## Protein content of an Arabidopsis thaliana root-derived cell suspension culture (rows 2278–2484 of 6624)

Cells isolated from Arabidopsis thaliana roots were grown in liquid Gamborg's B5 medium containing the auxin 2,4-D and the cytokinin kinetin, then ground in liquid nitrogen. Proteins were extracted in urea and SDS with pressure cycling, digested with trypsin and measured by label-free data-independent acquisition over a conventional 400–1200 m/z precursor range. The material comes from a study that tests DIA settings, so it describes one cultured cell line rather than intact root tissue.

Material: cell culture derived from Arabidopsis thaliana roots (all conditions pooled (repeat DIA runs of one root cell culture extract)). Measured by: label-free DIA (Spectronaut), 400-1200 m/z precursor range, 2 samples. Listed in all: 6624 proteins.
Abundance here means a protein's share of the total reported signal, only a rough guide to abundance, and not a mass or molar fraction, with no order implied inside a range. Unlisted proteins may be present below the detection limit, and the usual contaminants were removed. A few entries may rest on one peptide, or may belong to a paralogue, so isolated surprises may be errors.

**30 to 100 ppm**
- ABCG12 (ABC transporter G family member 12)
- ABCG31 (ABC transporter G family member 31)
- AHL13 (AT-hook motif nuclear-localized protein 13)
- AL6 (PHD finger protein ALFIN-LIKE 6)
- ALAAT2 (Alanine aminotransferase 2, mitochondrial)
- AMY3 (Alpha-amylase 3, chloroplastic)
- AP1M2 (AP-1 complex subunit mu-2)
- APUM5 (Pumilio homolog 5)
- At1g03680 (Thioredoxin M1, chloroplastic)
- At1g04190 (TPR3)
- At1g05320 (Uncharacterized protein At1g05320)
- At1g06760 (Histone H1.1)
- At1g07990 (Uncharacterized protein At1g07990)
- At1g08370 (mRNA-decapping enzyme-like protein)
- At1g09150 ((thale cress) hypothetical protein)
- At1g13690 ((thale cress) hypothetical protein)
- AT1G19900.1
- AT1G24800.1
- AT1G25260.1
- At1g25520/At1g68650 (GDT1-like protein 4)
- At1g26850 (Probable methyltransferase PMT2)
- At1g27530 (Ubiquitin-fold modifier-conjugating enzyme 1)
- At1g30240 (Uncharacterized protein At1g30240)
- At1g50920 (Nucleolar GTP-binding protein 1)
- AT1G60850.1
- AT1G61980.1
- At1g65270 (ER membrane protein complex subunit 10)
- At1g74640 (Alpha/beta-Hydrolases superfamily protein)
- AT1G78650.1
- At1g79990 (Coatomer subunit beta'-1)
- At2g04170 (TRAF-like family protein)
- AT2G04280.1 (At2g04280)
- At2g15300 (Leucine-rich repeat protein kinase family protein)
- At2g21390 (Coatomer subunit alpha-2)
- At2g44310 ((thale cress) hypothetical protein)
- At3g01800 (Ribosome-recycling factor, chloroplastic)
- At3g02320 (tRNA (guanine(26)-N(2))-dimethyltransferase 2)
- At3g05070 (At3g05070)
- At3g05230 (Signal peptidase complex subunit 3A)
- At3g06310 (NADH dehydrogenase [ubiquinone] 1 alpha subcomplex subunit 8-A)
- At3g08610 (NADH dehydrogenase [ubiquinone] 1 alpha subcomplex subunit 1)
- At3g09350 (Fes1A)
- At3g11780 (MD-2-related lipid recognition domain-containing protein / ML domain-containing protein)
- At3g19990 (Uncharacterized protein At3g19990)
- At3g22845 (Transmembrane emp24 domain-containing protein p24beta3)
- AT3G23570.1
- AT3G24160.1
- At3g42630 (Pentatricopeptide repeat-containing protein At3g42630)
- At3g45190 (SIT4 phosphatase-associated family protein)
- At3g45770 (Enoyl-[acyl-carrier-protein] reductase, mitochondrial)
- At3g47200 (UPF0481 protein At3g47200)
- AT3G50590.1
- At3g55605 (At3g55605)
- At3g56820 (AT3g56820/T8M16_150)
- At3g58140 (Phenylalanine--tRNA ligase, chloroplastic/mitochondrial)
- At4g02860 (Uncharacterized protein At4g02860)
- At4g05400 (At4g05400)
- At4g13860 (RNA-binding (RRM/RBD/RNP motifs) family protein)
- At4g18030 (Probable methyltransferase PMT14)
- At4g26210 (Copia-like retroelement pol polyprotein)
- At4g31490 (Coatomer subunit beta-2)
- At4g35785 (RNA-binding (RRM/RBD/RNP motifs) family protein)
- At4g38890 (tRNA-dihydrouridine(47) synthase [NAD(P)(+)]-like)
- At5g08565 (Transcription elongation factor SPT4 homolog 1)
- At5g09450 (Pentatricopeptide repeat-containing protein At5g09450, mitochondrial)
- At5g11340 (Acyl-CoA N-acyltransferases (NAT) superfamily protein)
- At5g11380 (1-deoxy-D-xylulose-5-phosphate synthase)
- At5g13560 (At5g13560)
- At5g15980 (Small ribosomal subunit protein mS81 (rPPR8))
- At5g16150 (Plastidic glucose transporter 4)
- At5g17760 (AAA-ATPase At5g17760)
- At5g18800 (NADH dehydrogenase [ubiquinone] 1 alpha subcomplex subunit 8-B)
- At5g20200 (Nucleoporin-like protein)
- At5g21060 (Homoserine dehydrogenase)
- At5g23110 (Uncharacterized protein At5g23110)
- At5g45670 (GDSL esterase/lipase At5g45670)
- At5g58090 (Glucan endo-1,3-beta-glucosidase 6)
- At5g61970 (Signal recognition particle subunit SRP68)
- B''BETA/B''GAMMA (Serine/threonine protein phosphatase 2A regulatory subunit B''beta)
- BIG (Auxin transport protein BIG)
- BXL5 (Probable beta-D-xylosidase 5)
- CAN2 (Staphylococcal-like nuclease CAN2)
- CCR4-1 (Carbon catabolite repressor protein 4 homolog 1)
- CDC5 (Cell division cycle 5-like protein)
- CEP2 (KDEL-tailed cysteine endopeptidase CEP2)
- CEQORH (Chloroplast envelope quinone oxidoreductase homolog)
- CINV2 (Alkaline/neutral invertase CINV2)
- clpP1 (Chloroplastic ATP-dependent Clp protease proteolytic subunit 1)
- CP29A (29 kDa ribonucleoprotein, chloroplastic)
- CP29B (RNA-binding protein CP29B, chloroplastic)
- CPK29 (Calcium-dependent protein kinase 29)
- CPSF160 (Cleavage and polyadenylation specificity factor subunit 1)
- CRK34 (Cysteine-rich receptor-like protein kinase 34)
- CSD1 (Superoxide dismutase [Cu-Zn] 1)
- CSN5A (COP9 signalosome complex subunit 5a)
- CYP26-2 (Peptidyl-prolyl cis-trans isomerase CYP26-2, chloroplastic)
- CYP51G1 (Sterol 14-demethylase)
- DAPB1 (4-hydroxy-tetrahydrodipicolinate reductase 1, chloroplastic)
- DIT2-1 (Dicarboxylate transporter 2.1, chloroplastic)
- DRG1 (Developmentally-regulated G-protein 1)
- DRM1 (Dormancy-associated protein 1)
- ECT2 (YTH domain-containing protein ECT2)
- EMB514 (Protein EMBRYO DEFECTIVE 514)
- EML (Embryogenesis-like protein)
- EPSIN1 (Clathrin interactor EPSIN 1)
- EXO70B1 (Exocyst complex component EXO70B1)
- FAP1 (Fatty-acid-binding protein 1)
- FER (Receptor-like protein kinase FERONIA)
- FTRC (Ferredoxin-thioredoxin reductase catalytic chain, chloroplastic)
- GASA4 (Gibberellin-regulated protein 4)
- GLDP2 (Glycine dehydrogenase (decarboxylating) 2, mitochondrial)
- GLY3 (Persulfide dioxygenase ETHE1 homolog, mitochondrial)
- GNL1 (ARF guanine-nucleotide exchange factor GNL1)
- GPX1 (Phospholipid hydroperoxide glutathione peroxidase 1, chloroplastic)
- HEMB1 (Delta-aminolevulinic acid dehydratase 1, chloroplastic)
- HIT4 (Protein HEAT INTOLERANT 4)
- HSK (Homoserine kinase)
- HSP70-15 (Heat shock 70 kDa protein 15)
- IMPA3 (Importin subunit alpha-3)
- IPK2b (Inositol polyphosphate multikinase beta)
- IQD2 (Protein IQ-DOMAIN 2)
- ISPH (4-hydroxy-3-methylbut-2-enyl diphosphate reductase, chloroplastic)
- JAL16 (Jacalin-related lectin 16)
- KDSA2 (2-dehydro-3-deoxyphosphooctonate aldolase 2)
- KEA2 (K(+) efflux antiporter 2, chloroplastic)
- KO (Ent-kaurene oxidase, chloroplastic)
- KTI4 (Kunitz trypsin inhibitor 4)
- LAP2 (Leucine aminopeptidase 2, chloroplastic)
- LCR25 (Defensin-like protein 159)
- LIG1 (DNA ligase 1)
- LSM8 (Sm-like protein LSM8)
- MAP2B (Methionine aminopeptidase 2B)
- MAP70.1 (Microtubule-associated protein 70-1)
- MGL (Methionine gamma-lyase)
- MO1 (Monooxygenase 1)
- MO2 (Monooxygenase 2)
- MPK6 (Mitogen-activated protein kinase 6)
- MSI1 (Histone-binding protein MSI1)
- MSR2 (Protein MANNAN SYNTHESIS-RELATED 2)
- MSRA3 (Peptide methionine sulfoxide reductase A3)
- MTHFR2 (Methylenetetrahydrofolate reductase (NADH) 2)
- MVD1 (Diphosphomevalonate decarboxylase MVD1, peroxisomal)
- NBP35 (Cytosolic Fe-S cluster assembly factor NBP35)
- NDB1 (External alternative NAD(P)H-ubiquinone oxidoreductase B1, mitochondrial)
- NDB2 (External alternative NAD(P)H-ubiquinone oxidoreductase B2, mitochondrial)
- NLP2 (Deaminated glutathione amidase, chloroplastic/cytosolic)
- NOP2A (25S rRNA (cytosine-C(5))-methyltransferase NOP2A)
- NPSN13 (Novel plant SNARE 13)
- NRP1 (NAP1-related protein 1)
- NSP5 (Thiohydroximate-O-sulfate sulfur/sulfate-lyase (nitrile-forming) NSP5)
- NUDT1 (Nudix hydrolase 1)
- NUP98A (Nuclear pore complex protein NUP98A)
- OPR3 (12-oxophytodienoate reductase 3)
- PARP2 (Poly [ADP-ribose] polymerase 2)
- PATL4 (Patellin-4)
- PBB2 (Proteasome subunit beta type-7-B)
- PER31 (Peroxidase 31)
- PER53 (Peroxidase 53)
- PFD4 (Prefoldin subunit 4)
- PIP (Proline iminopeptidase)
- PLDDELTA (Phospholipase D delta)
- PPC3-1.2 (Probable protein phosphatase 2C 20)
- PRMT14 (Probable histone-arginine methyltransferase 1.4)
- PSL4 (Glucosidase 2 subunit beta)
- PSL5 (Probable glucan 1,3-alpha-glucosidase)
- QUA3 (Probable pectin methyltransferase QUA3)
- RABA1G (Ras-related protein RABA1g)
- RABA2A (Ras-related protein RABA2a)
- RABA4A (Ras-related protein RABA4a)
- RGP4 (Probable UDP-arabinopyranose mutase 4)
- RGTA1 (Geranylgeranyl transferase type-2 subunit alpha 1)
- RH30 (DEAD-box ATP-dependent RNA helicase 30)
- ROPGAP7 (Rho GTPase-activating protein 7)
- RPL18AC (Large ribosomal subunit protein eL20x)
- RPL28C (Large ribosomal subunit protein eL28y)
- RPS9M (Small ribosomal subunit protein uS9m)
- RUB2 (Ubiquitin-NEDD8-like protein RUB2)
- SCAMP4 (Secretory carrier-associated membrane protein 4)
- SCPL45 (Serine carboxypeptidase-like 45)
- SEC3A (Exocyst complex component SEC3A)
- SMC3 (Structural maintenance of chromosomes protein 3)
- SMT1 (Cycloartenol-C-24-methyltransferase)
- SOT12 (Cytosolic sulfotransferase 12)
- SPT6 (Transcription elongation factor SPT6 homolog)
- SPY (Probable UDP-N-acetylglucosamine--peptide N-acetylglucosaminyltransferase SPINDLY)
- SQS1 (Squalene synthase 1)
- SSL11 (Protein STRICTOSIDINE SYNTHASE-LIKE 11)
- STP13 (Sugar transport protein 13)
- STT3B (Dolichyl-diphosphooligosaccharide--protein glycosyltransferase subunit STT3B)
- TENA_E (Bifunctional TENA-E protein)
- TMKL1 (Putative kinase-like protein TMKL1)
- TOPP2 (Serine/threonine-protein phosphatase PP1 isozyme 2)
- TPR1 (Topless-related protein 1)
- TPS8 (Probable alpha,alpha-trehalose-phosphate synthase [UDP-forming] 8)
- U2AF35A (Splicing factor U2af small subunit A)
- U2B'' (U2 small nuclear ribonucleoprotein B'')
- UBP1B (Oligouridylate-binding protein 1B)
- UGT73B4 (UDP-glycosyltransferase 73B4)
- UGT73C5 (UDP-glycosyltransferase 73C5)
- UGT76C4 (UDP-glycosyltransferase 76C4)
- UGT89B1 (Flavonol 3-O-glucosyltransferase UGT89B1)
- UXS1 (UDP-glucuronic acid decarboxylase 1)
- UXS3 (UDP-glucuronic acid decarboxylase 3)
- VDAC4 (Mitochondrial outer membrane protein porin 4)
- VIR (Protein virilizer homolog)
- WDR12 (Ribosome biogenesis protein WDR12 homolog)
- XTH24 (Xyloglucan endotransglucosylase/hydrolase protein 24)